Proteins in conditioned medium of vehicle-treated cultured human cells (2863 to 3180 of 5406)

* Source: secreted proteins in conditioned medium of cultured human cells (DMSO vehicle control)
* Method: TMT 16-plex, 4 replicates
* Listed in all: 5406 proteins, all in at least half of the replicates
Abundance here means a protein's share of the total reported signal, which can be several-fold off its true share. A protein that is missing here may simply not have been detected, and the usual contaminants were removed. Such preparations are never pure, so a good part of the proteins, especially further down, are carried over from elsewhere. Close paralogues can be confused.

STAT3 (Signal transducer and activator of transcription 3): 20 ppm, known location: cytoplasm and nucleus; RARS2 (Probable arginine--tRNA ligase, mitochondrial): 20 ppm, known location: mitochondrion; GPRC5A (Retinoic acid-induced protein 3): 20 ppm, known location: cell membrane and cytoplasmic vesicle membrane; ZC3H13 (Zinc finger CCCH domain-containing protein 13): 20 ppm, known location: nucleus and nucleoplasm; ISY1 (Pre-mRNA-splicing factor ISY1 homolog): 20 ppm, known location: nucleus; MRPS28 (Small ribosomal subunit protein bS1m): 20 ppm, known location: mitochondrion; COPS2 (COP9 signalosome complex subunit 2): 20 ppm, known location: cytoplasm and nucleus; RBM27 (RNA-binding protein 27): 20 ppm, known location: cytoplasm and nucleus; NUDCD3 (NudC domain-containing protein 3): 20 ppm; SMARCA2 (SWI/SNF-related matrix-associated actin-dependent regulator of chromatin subfamily A member 2): 20 ppm, known location: nucleus; UBE4A (Ubiquitin conjugation factor E4 A): 20 ppm, known location: cytoplasm; PEX16 (Peroxisomal membrane protein PEX16): 20 ppm, known location: peroxisome; CENPF (Centromere protein F): 20 ppm, known location: cytoplasm and perinuclear region; CLEC16A (Protein CLEC16A): 20 ppm, known location: endosome membrane and lysosome; SLC4A2 (Anion exchange protein 2): 20 ppm, known location: apical cell membrane and basolateral cell membrane; TATDN1 (Deoxyribonuclease TATDN1): 20 ppm, known location: nucleus; MRPL16 (Large ribosomal subunit protein uL16m): 20 ppm, known location: mitochondrion; RGPD5 (RANBP2-like and GRIP domain-containing protein 5/6): 20 ppm, known location: cytoplasm; RIOX1 (Ribosomal oxygenase 1): 20 ppm, known location: nucleus and nucleolus; SPANXD (Sperm protein associated with the nucleus on the X chromosome D): 20 ppm, known location: cytoplasm and nucleus; ENY2 (Transcription and mRNA export factor ENY2): 20 ppm, known location: nucleus and nucleoplasm; PPP3R1 (Calcineurin subunit B type 1): 20 ppm, known location: cytoplasm and cytosol; MBD3 (Methyl-CpG-binding domain protein 3): 20 ppm, known location: nucleus and chromosome; SLC30A1 (Proton-coupled zinc antiporter SLC30A1): 20 ppm, known location: cell membrane and basolateral cell membrane; VAMP3 (Vesicle-associated membrane protein 3): 20 ppm, known location: early endosome membrane and recycling endosome membrane; KRAS (GTPase KRas): 20 ppm, known location: cell membrane and endomembrane system; PPP6C (Serine/threonine-protein phosphatase 6 catalytic subunit): 20 ppm, known location: mitochondrion and cytoplasm.
CRAT (Carnitine O-acetyltransferase): 20 ppm, known location: endoplasmic reticulum and peroxisome; GPT2 (Alanine aminotransferase 2): 20 ppm; MICU2 (Calcium uptake protein 2, mitochondrial): 20 ppm, known location: mitochondrion; COASY (Bifunctional coenzyme A synthase): 20 ppm, known location: cytoplasm and mitochondrion; DRG2 (Developmentally-regulated GTP-binding protein 2): 20 ppm, known location: nucleus and cytoplasm; CD2AP (CD2-associated protein): 20 ppm, known location: cytoplasm and cytoskeleton; MRPS6 (Small ribosomal subunit protein bS6m): 20 ppm, known location: mitochondrion; NUMB (Protein numb homolog): 20 ppm, known location: cell membrane and endosome membrane; TBC1D2 (TBC1 domain family member 2A): 20 ppm, known location: cytoplasm and cytoplasmic vesicle; SARS2 (Serine--tRNA ligase, mitochondrial): 20 ppm, known location: mitochondrion; CDC40 (Pre-mRNA-processing factor 17): 20 ppm, known location: nucleus; NCAPH (Condensin complex subunit 2): 20 ppm, known location: nucleus and cytoplasm; GTF2F1 (General transcription factor IIF subunit 1): 20 ppm, known location: nucleus; MRPS25 (Small ribosomal subunit protein mS25): 20 ppm, known location: mitochondrion; ZW10 (Centromere/kinetochore protein zw10 homolog): 19 ppm, known location: cytoplasm and endoplasmic reticulum; HS2ST1 (Heparan sulfate 2-O-sulfotransferase 1): 19 ppm, known location: Golgi; SRI (Sorcin): 19 ppm, known location: cytoplasm and sarcoplasmic reticulum membrane; NAPG (Gamma-soluble NSF attachment protein): 19 ppm, known location: membrane and Golgi; RPS26 (Small ribosomal subunit protein eS26): 19 ppm, known location: cytoplasm and cytosol; NUDT4B (Diphosphoinositol polyphosphate phosphohydrolase NUDT4B): 19 ppm, known location: cytoplasm; QTRT1 (Queuine tRNA-ribosyltransferase catalytic subunit 1): 19 ppm, known location: cytoplasm and mitochondrion; ELP3 (Elongator complex protein 3): 19 ppm, known location: cytoplasm and nucleus; UCK2 (Uridine-cytidine kinase 2): 19 ppm; GOSR1 (Golgi SNAP receptor complex member 1): 19 ppm, known location: Golgi; NBAS (NBAS subunit of NRZ tethering complex): 19 ppm, known location: cytoplasm and endoplasmic reticulum; TMED1 (Transmembrane emp24 domain-containing protein 1): 19 ppm, known location: cell membrane and endoplasmic reticulum; COL18A1 (Collagen alpha-1(XVIII) chain): 19 ppm, known location: secreted and extracellular space.
SYNPO (Synaptopodin): 19 ppm, known location: cytoplasm and cytoskeleton; MCCC1 (Methylcrotonoyl-CoA carboxylase subunit alpha, mitochondrial): 19 ppm, known location: mitochondrion; H1-10 (Histone H1.10): 19 ppm, known location: nucleus and chromosome; TP53RK (EKC/KEOPS complex subunit TP53RK): 19 ppm, known location: cytoplasm and nucleus; ASL (Argininosuccinate lyase): 19 ppm; MRPS18B (Small ribosomal subunit protein mS40): 19 ppm, known location: mitochondrion; PRP4K (Serine/threonine-protein kinase PRP4 homolog): 19 ppm, known location: nucleus and chromosome; WDFY1 (WD repeat and FYVE domain-containing protein 1): 19 ppm, known location: early endosome; KIFC1 (Kinesin-like protein KIFC1): 19 ppm, known location: nucleus and cytoplasm; C1GALT1C1 (C1GALT1-specific chaperone 1): 19 ppm, known location: membrane; UQCRH (Cytochrome b-c1 complex subunit 6, mitochondrial): 19 ppm, known location: mitochondrion; MRPS35 (Small ribosomal subunit protein mS35): 19 ppm, known location: mitochondrion; MGST1 (Microsomal glutathione S-transferase 1): 19 ppm, known location: endoplasmic reticulum and mitochondrion; LMAN2L (VIP36-like protein): 19 ppm, known location: endoplasmic reticulum and Golgi; RHBDF2 (Inactive rhomboid protein 2): 19 ppm, known location: endoplasmic reticulum and cell membrane; HEXIM1 (Protein HEXIM1): 19 ppm, known location: nucleus and cytoplasm; STXBP1 (Syntaxin-binding protein 1): 19 ppm, known location: cytoplasm and cytosol; CSGALNACT2 (Chondroitin sulfate N-acetylgalactosaminyltransferase 2): 19 ppm, known location: Golgi; SNX1 (Sorting nexin-1): 19 ppm, known location: endosome membrane and Golgi; POLR1C (DNA-directed RNA polymerases I and III subunit RPAC1): 19 ppm, known location: nucleus and nucleolus; NR2C2AP (Nuclear receptor 2C2-associated protein): 19 ppm, known location: nucleus; GHITM (Growth hormone-inducible transmembrane protein): 19 ppm, known location: mitochondrion; PWP1 (Periodic tryptophan protein 1 homolog): 19 ppm, known location: nucleus and nucleolus; ERGIC1 (Endoplasmic reticulum-Golgi intermediate compartment protein 1): 19 ppm, known location: endoplasmic reticulum and Golgi; ANKRD17 (Ankyrin repeat domain-containing protein 17): 19 ppm, known location: cytoplasm and nucleus; PTBP2 (Polypyrimidine tract-binding protein 2): 19 ppm, known location: nucleus; UBE2G1 (Ubiquitin-conjugating enzyme E2 G1): 19 ppm.
MACROD1 (ADP-ribose glycohydrolase MACROD1): 19 ppm, known location: nucleus; TIMM29 (Mitochondrial import inner membrane translocase subunit Tim29): 19 ppm, known location: mitochondrion; SUB1 (Activated RNA polymerase II transcriptional coactivator p15): 19 ppm, known location: nucleus; GATAD2A (Transcriptional repressor p66-alpha): 19 ppm, known location: nucleus and chromosome; FGFRL1 (Fibroblast growth factor receptor-like 1): 19 ppm, known location: membrane; PALS1 (Protein PALS1): 19 ppm, known location: Golgi and cell membrane; KIAA0319L (Dyslexia-associated protein KIAA0319-like protein): 19 ppm, known location: cytoplasmic granule membrane and Golgi; EXOC4 (Exocyst complex component 4): 19 ppm, known location: midbody and midbody ring; BRD8 (Bromodomain-containing protein 8): 19 ppm, known location: nucleus; MRPL46 (Large ribosomal subunit protein mL46): 19 ppm, known location: mitochondrion; SYNE2 (Nesprin-2): 19 ppm, known location: nucleus and sarcoplasmic reticulum membrane; XPNPEP3 (Xaa-Pro aminopeptidase 3): 19 ppm, known location: mitochondrion and cytoplasm; COL1A1 (Collagen alpha-1(I) chain): 19 ppm, known location: secreted and extracellular space; PTGR2 (Prostaglandin reductase 2): 19 ppm, known location: cytoplasm; TIA1 (Cytotoxic granule associated RNA binding protein TIA1): 19 ppm, known location: nucleus and cytoplasm; CA2 (Carbonic anhydrase 2): 19 ppm, known location: cytoplasm and cell membrane; PPP1R7 (Protein phosphatase 1 regulatory subunit 7): 18 ppm, known location: nucleus; DDX19A (ATP-dependent RNA helicase DDX19A): 18 ppm, known location: cytoplasm and nucleus; GADD45GIP1 (Large ribosomal subunit protein mL64): 18 ppm, known location: mitochondrion and nucleus; LSM4 (U6 snRNA-associated Sm-like protein LSm4): 18 ppm, known location: nucleus; TMEM70 (Transmembrane protein 70, mitochondrial): 18 ppm, known location: mitochondrion; DERA (Deoxyribose-phosphate aldolase): 18 ppm, known location: cytoplasm and cytoplasmic granule; DNASE1L1 (Deoxyribonuclease-1-like 1): 18 ppm, known location: endoplasmic reticulum; CPNE8 (Copine-8): 18 ppm; LAMTOR1 (Ragulator complex protein LAMTOR1): 18 ppm, known location: lysosome and late endosome membrane; PMM2 (Phosphomannomutase 2): 18 ppm, known location: cytoplasm; ARL3 (ADP-ribosylation factor-like protein 3): 18 ppm, known location: Golgi and cytoplasm.
OSBPL3 (Oxysterol-binding protein-related protein 3): 18 ppm, known location: endoplasmic reticulum and cytoplasm; NXT1 (NTF2-related export protein 1): 18 ppm, known location: nucleus and cytoplasm; TRAPPC12 (Trafficking protein particle complex subunit 12): 18 ppm, known location: endoplasmic reticulum and nucleus; SRRM1 (Serine/arginine repetitive matrix protein 1): 18 ppm, known location: nucleus; BRIX1 (Ribosome biogenesis protein BRX1 homolog): 18 ppm, known location: nucleus and nucleolus; MRPS7 (Small ribosomal subunit protein uS7m): 18 ppm, known location: mitochondrion; PTP4A1 (Protein tyrosine phosphatase type IVA 1): 18 ppm, known location: cell membrane and early endosome; LYPLA1 (Acyl-protein thioesterase 1): 18 ppm, known location: cytoplasm and cell membrane; ATXN2 (Ataxin-2): 18 ppm, known location: cytoplasm; STAM (Signal transducing adapter molecule 1): 18 ppm, known location: cytoplasm and early endosome membrane; TYMS (Thymidylate synthase): 18 ppm, known location: nucleus and cytoplasm; TIGAR (Fructose-2,6-bisphosphatase TIGAR): 18 ppm, known location: cytoplasm and nucleus; ZNF638 (Zinc finger protein 638): 18 ppm, known location: nucleus; FIP1L1 (Pre-mRNA 3'-end-processing factor FIP1): 18 ppm, known location: nucleus; PTP4A2 (Protein tyrosine phosphatase type IVA 2): 18 ppm, known location: cell membrane and early endosome; AGPAT5 (1-acyl-sn-glycerol-3-phosphate acyltransferase epsilon): 18 ppm, known location: endoplasmic reticulum and nucleus; PPP4R3A (Serine/threonine-protein phosphatase 4 regulatory subunit 3A): 18 ppm, known location: cytoplasm and cytoskeleton; MRPL58 (Large ribosomal subunit protein mL62): 18 ppm, known location: mitochondrion; LTBP2 (Latent-transforming growth factor beta-binding protein 2): 18 ppm, known location: secreted and extracellular space; CMTR1 (Cap-specific mRNA (nucleoside-2'-O-)-methyltransferase 1): 18 ppm, known location: nucleus; CYB5R1 (NADH-cytochrome b5 reductase 1): 18 ppm, known location: membrane; MRPS10 (Small ribosomal subunit protein uS10m): 18 ppm, known location: mitochondrion; BAX (Apoptosis regulator BAX): 18 ppm, known location: mitochondrion and cytoplasm; HINT2 (Adenosine 5'-monophosphoramidase HINT2): 18 ppm, known location: mitochondrion; RASAL2 (Ras GTPase-activating protein nGAP): 18 ppm; TXN2 (Thioredoxin, mitochondrial): 18 ppm, known location: mitochondrion; SORBS3 (Vinexin): 18 ppm, known location: cell junction and cytoplasm.
GOLGA3 (Golgin subfamily A member 3): 18 ppm, known location: cytoplasm and Golgi; USP47 (Ubiquitin carboxyl-terminal hydrolase 47): 18 ppm, known location: cytoplasm; VPS11 (Vacuolar protein sorting-associated protein 11 homolog): 18 ppm, known location: endosome and late endosome membrane; AHCTF1 (Protein ELYS): 18 ppm, known location: cytoplasm and nucleus; PNKP (Bifunctional polynucleotide phosphatase/kinase): 18 ppm, known location: nucleus and chromosome; ARFIP2 (Arfaptin-2): 18 ppm, known location: Golgi; NDUFC2 (NADH dehydrogenase [ubiquinone] 1 subunit C2): 18 ppm, known location: mitochondrion; RMDN1 (Regulator of microtubule dynamics protein 1): 18 ppm, known location: cytoplasm and cytoskeleton; TPCN1 (Two pore channel protein 1): 18 ppm, known location: lysosome and endosome membrane; SLC2A3 (Solute carrier family 2, facilitated glucose transporter member 3): 18 ppm, known location: cell membrane and perikaryon; EPHA7 (Ephrin type-A receptor 7): 18 ppm, known location: cell membrane; RXYLT1 (Ribitol-5-phosphate xylosyltransferase 1): 18 ppm, known location: Golgi; TRAPPC2L (Trafficking protein particle complex subunit 2-like protein): 18 ppm, known location: cytoplasm and perinuclear region; GXYLT1 (Glucoside xylosyltransferase 1): 18 ppm, known location: membrane; PTGR1 (Prostaglandin reductase 1): 18 ppm, known location: cytoplasm; CGGBP1 (CGG triplet repeat-binding protein 1): 18 ppm, known location: nucleus; SNRPGP15 (Putative small nuclear ribonucleoprotein G-like protein 15): 18 ppm, known location: nucleus; NDUFA9 (NADH dehydrogenase [ubiquinone] 1 alpha subcomplex subunit 9, mitochondrial): 18 ppm, known location: mitochondrion; RPL29 (Large ribosomal subunit protein eL29): 18 ppm, known location: cytoplasm; MOCS2 (Molybdopterin synthase sulfur carrier subunit): 18 ppm, known location: cytoplasm and cytosol; TTC4 (Tetratricopeptide repeat protein 4): 18 ppm, known location: nucleus and nucleoplasm; RPA2 (Replication protein A 32 kDa subunit): 18 ppm, known location: nucleus and pml body; STIM1 (Stromal interaction molecule 1): 18 ppm, known location: cell membrane and endoplasmic reticulum; EWSR1 (RNA-binding protein EWS): 18 ppm, known location: nucleus and cytoplasm; LIMCH1 (LIM and calponin homology domains-containing protein 1): 18 ppm, known location: cytoplasm and cytoskeleton; ALDH1A3 (Retinaldehyde dehydrogenase 3): 18 ppm, known location: cytoplasm; TMCO1 (Calcium load-activated calcium channel): 18 ppm, known location: endoplasmic reticulum and Golgi.
RIF1 (Telomere-associated protein RIF1): 18 ppm, known location: nucleus and chromosome; TMEM9 (Proton-transporting V-type ATPase complex assembly regulator TMEM9): 18 ppm, known location: lysosome and late endosome membrane; SPANXB1 (Sperm protein associated with the nucleus on the X chromosome B1): 18 ppm, known location: cytoplasm and nucleus; IRF2BP1 (Interferon regulatory factor 2-binding protein 1): 18 ppm, known location: nucleus; TRAF2 (TNF receptor-associated factor 2): 18 ppm, known location: cytoplasm; ZNF326 (DBIRD complex subunit ZNF326): 18 ppm, known location: nucleus; IK (Protein Red): 18 ppm, known location: nucleus and nucleoplasm; PGGT1B (Geranylgeranyl transferase type-1 subunit beta): 17 ppm; COX7A2L (Cytochrome c oxidase subunit 7A2-like, mitochondrial): 17 ppm, known location: mitochondrion; EXOSC5 (Exosome complex component RRP46): 17 ppm, known location: nucleus and nucleolus; NOA1 (Nitric oxide-associated protein 1): 17 ppm, known location: mitochondrion; DPH5 (Diphthine methyl ester synthase): 17 ppm; PRKCD (Protein kinase C delta type): 17 ppm, known location: cytoplasm and perinuclear region; MSLN (Mesothelin): 17 ppm, known location: cell membrane and Golgi; TTC27 (Tetratricopeptide repeat protein 27): 17 ppm; SCFD2 (Sec1 family domain-containing protein 2): 17 ppm; PTRH2 (Peptidyl-tRNA hydrolase 2, mitochondrial): 17 ppm, known location: mitochondrion; AKR7A2 (Aflatoxin B1 aldehyde reductase member 2): 17 ppm, known location: mitochondrion and Golgi; VAC14 (Protein VAC14 homolog): 17 ppm, known location: endosome membrane and microsome membrane; FLAD1 (FAD synthase): 17 ppm, known location: mitochondrion and cytoplasm; LIN7C (Protein lin-7 homolog C): 17 ppm, known location: cell membrane and basolateral cell membrane; CLN5 (Bis(monoacylglycero)phosphate synthase CLN5): 17 ppm, known location: lysosome and membrane; TRIP13 (Pachytene checkpoint protein 2 homolog): 17 ppm; CIP2A (Protein CIP2A): 17 ppm, known location: cytoplasm and chromosome; ARMT1 (Damage-control phosphatase ARMT1): 17 ppm; CNTNAP1 (Contactin-associated protein 1): 17 ppm, known location: membrane and cell junction; RABGAP1 (Rab GTPase-activating protein 1): 17 ppm, known location: cytoplasm and cytosol.
CIT (Citron Rho-interacting kinase): 17 ppm, known location: cytoplasm; ABHD11 (sn-1-specific diacylglycerol lipase ABHD11): 17 ppm, known location: mitochondrion; CWC22 (Pre-mRNA-splicing factor CWC22 homolog): 17 ppm, known location: nucleus; NUP37 (Nucleoporin Nup37): 17 ppm, known location: chromosome and centromere; EDC4 (Enhancer of mRNA-decapping protein 4): 17 ppm, known location: cytoplasm and p-body; PPOX (Protoporphyrinogen oxidase): 17 ppm, known location: mitochondrion; NAA16 (N-alpha-acetyltransferase 16, NatA auxiliary subunit): 17 ppm; EMC2 (ER membrane protein complex subunit 2): 17 ppm, known location: endoplasmic reticulum; GNPAT (Dihydroxyacetone phosphate acyltransferase): 17 ppm, known location: peroxisome; KANK2 (KN motif and ankyrin repeat domain-containing protein 2): 17 ppm, known location: cytoplasm and mitochondrion; NFXL1 (NF-X1-type zinc finger protein NFXL1): 17 ppm, known location: membrane; SMARCE1 (SWI/SNF-related matrix-associated actin-dependent regulator of chromatin subfamily E member 1): 17 ppm, known location: nucleus; PDXDC1 (Pyridoxal-dependent decarboxylase domain-containing protein 1): 17 ppm; DHX38 (Pre-mRNA-splicing factor ATP-dependent RNA helicase PRP16): 17 ppm, known location: nucleus; LIMD2 (LIM domain-containing protein 2): 17 ppm, known location: cytoplasm and nucleus; NDUFAF4 (NADH dehydrogenase [ubiquinone] 1 alpha subcomplex assembly factor 4): 17 ppm, known location: mitochondrion and membrane; PARP4 (Protein mono-ADP-ribosyltransferase PARP4): 17 ppm, known location: cytoplasm and nucleus; PAXX (Protein PAXX): 17 ppm, known location: nucleus and chromosome; DDX19B (ATP-dependent RNA helicase DDX19B): 17 ppm, known location: cytoplasm and nucleus; CRKL (Crk-like protein): 17 ppm; LIMS1 (LIM and senescent cell antigen-like-containing domain protein 1): 17 ppm, known location: cell junction and focal adhesion; SLC5A3 (Sodium/myo-inositol cotransporter): 17 ppm, known location: apical cell membrane and basolateral cell membrane; ARHGEF7 (Rho guanine nucleotide exchange factor 7): 17 ppm, known location: cell junction and focal adhesion; SPRY4 (Protein sprouty homolog 4): 17 ppm, known location: cytoplasm and cell projection; TUBGCP3 (Gamma-tubulin complex component 3): 17 ppm, known location: cytoplasm and cytoskeleton; LGALS8 (Galectin-8): 17 ppm, known location: cytoplasmic vesicle and cytoplasm; FKRP (Ribitol 5-phosphate transferase FKRP): 17 ppm, known location: Golgi and secreted.
DDX27 (Probable ATP-dependent RNA helicase DDX27): 17 ppm, known location: nucleus and nucleolus; ATP5MK (ATP synthase F(0) complex subunit k, mitochondrial): 17 ppm, known location: mitochondrion; FN3KRP (Ketosamine-3-kinase): 17 ppm; MTOR (Serine/threonine-protein kinase mTOR): 17 ppm, known location: lysosome and endoplasmic reticulum; THOC6 (THO complex subunit 6): 17 ppm, known location: nucleus; AP1S2 (AP-1 complex subunit sigma-2): 17 ppm, known location: Golgi and cytoplasmic vesicle membrane; MLLT1 (Protein ENL): 17 ppm, known location: nucleus; ZFAND1 (AN1-type zinc finger protein 1): 17 ppm, known location: cytoplasm and stress granule; FAF1 (FAS-associated factor 1): 16 ppm, known location: nucleus; SYF2 (Pre-mRNA-splicing factor SYF2): 16 ppm, known location: nucleus; TSPAN15 (Tetraspanin-15): 16 ppm, known location: cell membrane and late endosome membrane; TRAPPC4 (Trafficking protein particle complex subunit 4): 16 ppm, known location: postsynaptic cell membrane and Golgi; SLC9A6 (Sodium/hydrogen exchanger 6): 16 ppm, known location: endosome membrane and recycling endosome membrane; SIGMAR1 (Sigma non-opioid intracellular receptor 1): 16 ppm, known location: nucleus and cytoplasmic vesicle; BTN3A2 (Butyrophilin subfamily 3 member A2): 16 ppm, known location: cell membrane; MYADM (Myeloid-associated differentiation marker): 16 ppm, known location: membrane; POLDIP2 (Polymerase delta-interacting protein 2): 16 ppm, known location: mitochondrion and nucleus; CDS2 (Phosphatidate cytidylyltransferase 2): 16 ppm, known location: endoplasmic reticulum; CEP55 (Centrosomal protein of 55 kDa): 16 ppm, known location: cytoplasm and cytoskeleton; C9orf78 (Splicing factor C9orf78): 16 ppm, known location: nucleus and chromosome; TFB1M (Dimethyladenosine transferase 1, mitochondrial): 16 ppm, known location: mitochondrion; L3HYPDH (Trans-3-hydroxy-L-proline dehydratase): 16 ppm; ARIH1 (E3 ubiquitin-protein ligase ARIH1): 16 ppm, known location: cytoplasm and nucleus; NDUFA6 (NADH dehydrogenase [ubiquinone] 1 alpha subcomplex subunit 6): 16 ppm, known location: mitochondrion; BUD31 (Protein BUD31 homolog): 16 ppm, known location: nucleus; ANOS1 (Anosmin-1): 16 ppm, known location: cell membrane and secreted; IGLL5 (Immunoglobulin lambda-like polypeptide 5): 16 ppm, known location: secreted.
AP1S1 (AP-1 complex subunit sigma-1A): 16 ppm, known location: Golgi and cytoplasmic vesicle membrane; STRN4 (Striatin-4): 16 ppm, known location: cytoplasm; SERINC3 (Serine incorporator 3): 16 ppm, known location: cell membrane and Golgi; PPM1B (Protein phosphatase 1B): 16 ppm, known location: cytoplasm and cytosol; VPS13C (Intermembrane lipid transfer protein VPS13C): 16 ppm, known location: mitochondrion and lipid droplet; NECTIN3 (Nectin-3): 16 ppm, known location: cell membrane and postsynaptic cell membrane; RBKS (Ribokinase): 16 ppm, known location: cytoplasm and nucleus; ITPA (Inosine triphosphate pyrophosphatase): 16 ppm, known location: cytoplasm; SLAIN2 (SLAIN motif-containing protein 2): 16 ppm, known location: cytoplasm and cytoskeleton; RAB6D (Ras-related protein Rab-6D): 16 ppm; SPAG7 (Sperm-associated antigen 7): 16 ppm, known location: nucleus; ACP6 (Lysophosphatidic acid phosphatase type 6): 16 ppm, known location: mitochondrion; SSR3 (Translocon-associated protein subunit gamma): 16 ppm, known location: endoplasmic reticulum; DIABLO (Diablo IAP-binding mitochondrial protein): 16 ppm, known location: mitochondrion and cytoplasm; PPL (Periplakin): 16 ppm, known location: cell junction and desmosome; ACADSB (Short/branched chain specific acyl-CoA dehydrogenase, mitochondrial): 16 ppm, known location: mitochondrion; SNRPC (U1 small nuclear ribonucleoprotein C): 16 ppm, known location: nucleus; GNL3 (Guanine nucleotide-binding protein-like 3): 16 ppm, known location: nucleus and nucleolus; RAD21 (Double-strand-break repair protein rad21 homolog): 16 ppm, known location: nucleus and chromosome; PPIC (Peptidyl-prolyl cis-trans isomerase C): 16 ppm, known location: cytoplasm; ADD3 (Gamma-adducin): 16 ppm, known location: cytoplasm and cytoskeleton; NECAP1 (Adaptin ear-binding coat-associated protein 1): 16 ppm, known location: cytoplasmic vesicle and clathrin-coated vesicle membrane; BCAP29 (B-cell receptor-associated protein 29): 16 ppm, known location: endoplasmic reticulum; LRRFIP2 (Leucine-rich repeat flightless-interacting protein 2): 16 ppm; RNF113A (E3 ubiquitin-protein ligase RNF113A): 16 ppm, known location: nucleus; UBQLN1 (Ubiquilin-1): 16 ppm, known location: cytoplasm and nucleus; GMPPB (Mannose-1-phosphate guanylyltransferase catalytic subunit beta): 16 ppm, known location: cytoplasm.
ZNF207 (BUB3-interacting and GLEBS motif-containing protein ZNF207): 16 ppm, known location: nucleus and chromosome; RSF1 (Remodeling and spacing factor 1): 16 ppm, known location: nucleus; HECTD1 (E3 ubiquitin-protein ligase HECTD1): 16 ppm; PPP1R10 (Serine/threonine-protein phosphatase 1 regulatory subunit 10): 16 ppm, known location: nucleus and chromosome; AK6 (Adenylate kinase isoenzyme 6): 16 ppm, known location: cytoplasm and nucleus; TMEM126A (Transmembrane protein 126A): 16 ppm, known location: mitochondrion; TMEM245 (Transmembrane protein 245): 16 ppm, known location: membrane; PDXK (Pyridoxal kinase): 16 ppm, known location: cytoplasm and cytosol; DHRS1 (Dehydrogenase/reductase SDR family member 1): 16 ppm, known location: endoplasmic reticulum; UFSP2 (Ufm1-specific protease 2): 16 ppm, known location: endoplasmic reticulum and cytoplasm; AP3B1 (AP-3 complex subunit beta-1): 16 ppm, known location: cytoplasmic vesicle and clathrin-coated vesicle membrane; SPCS3 (Signal peptidase complex subunit 3): 16 ppm, known location: endoplasmic reticulum; PELO (Protein pelota homolog): 16 ppm, known location: cytoplasm; ZFPL1 (Zinc finger protein-like 1): 16 ppm, known location: Golgi; ILK (Scaffold protein ILK): 16 ppm, known location: cell junction and focal adhesion; COX6B1 (Cytochrome c oxidase subunit 6B1): 16 ppm, known location: mitochondrion; PMPCA (Mitochondrial-processing peptidase subunit alpha): 16 ppm, known location: mitochondrion; MT2A (Metallothionein-2): 16 ppm; GSTZ1 (Maleylacetoacetate isomerase): 16 ppm, known location: cytoplasm; DNAJC11 (DnaJ homolog subfamily C member 11): 16 ppm, known location: mitochondrion; YME1L1 (ATP-dependent zinc metalloprotease YME1L1): 15 ppm, known location: mitochondrion; GLRX5 (Glutaredoxin-related protein 5, mitochondrial): 15 ppm, known location: mitochondrion; RAB24 (Ras-related protein Rab-24): 15 ppm, known location: cytoplasm and cytosol; ELAC2 (Zinc phosphodiesterase ELAC protein 2): 15 ppm, known location: mitochondrion and nucleus; DNAJB6 (DnaJ homolog subfamily B member 6): 15 ppm, known location: cytoplasm and perinuclear region; TBC1D9B (TBC1 domain family member 9B): 15 ppm, known location: membrane; VTI1A (Vesicle transport through interaction with t-SNAREs homolog 1A): 15 ppm, known location: cytoplasmic vesicle and Golgi.
IL13RA2 (Interleukin-13 receptor subunit alpha-2): 15 ppm, known location: cell membrane; ARHGEF12 (Rho guanine nucleotide exchange factor 12): 15 ppm, known location: cytoplasm and membrane; MED17 (Mediator of RNA polymerase II transcription subunit 17): 15 ppm, known location: nucleus; GTF2H1 (General transcription factor IIH subunit 1): 15 ppm, known location: nucleus; ILKAP (Integrin-linked kinase-associated serine/threonine phosphatase 2C): 15 ppm, known location: cytoplasm; MARS2 (Methionine--tRNA ligase, mitochondrial): 15 ppm, known location: mitochondrion; DNTTIP1 (Deoxynucleotidyltransferase terminal-interacting protein 1): 15 ppm, known location: nucleus; SCRN2 (Secernin-2): 15 ppm; SRP9 (Signal recognition particle 9 kDa protein): 15 ppm, known location: cytoplasm; SRPX2 (Sushi repeat-containing protein SRPX2): 15 ppm, known location: secreted and cytoplasm; TGOLN2 (Trans-Golgi network integral membrane protein 2): 15 ppm, known location: cell membrane and Golgi; AFAP1 (Actin filament-associated protein 1): 15 ppm, known location: cytoplasm and cytoskeleton; CPQ (Carboxypeptidase Q): 15 ppm, known location: endoplasmic reticulum and Golgi; ST3GAL6 (Type 2 lactosamine alpha-2,3-sialyltransferase): 15 ppm, known location: Golgi; NEMF (Ribosome quality control complex subunit NEMF): 15 ppm, known location: cytoplasm and cytosol; LYPLAL1 (Lysophospholipase-like protein 1): 15 ppm, known location: cytoplasm and cytosol; CCPG1 (Cell cycle progression protein 1): 15 ppm, known location: cytoplasmic granule membrane; TMEM214 (Transmembrane protein 214): 15 ppm, known location: endoplasmic reticulum; FRRS1 (Ferric-chelate reductase 1): 15 ppm, known location: membrane; GALNT12 (Polypeptide N-acetylgalactosaminyltransferase 12): 15 ppm, known location: Golgi; NCKIPSD (NCK-interacting protein with SH3 domain): 15 ppm, known location: nucleus.